Cavia porcellus Uncharacterized protein (GRB2)

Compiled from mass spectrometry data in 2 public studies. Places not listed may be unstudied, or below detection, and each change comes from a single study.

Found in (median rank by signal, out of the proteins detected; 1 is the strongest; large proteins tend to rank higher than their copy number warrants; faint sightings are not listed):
sclera — #1100 of 6100 (1 study)
retina — #1200 of 6600 (1 study)
choroid — #1400 of 6700 (1 study)
cochlea — #900 of 1300 (1 study)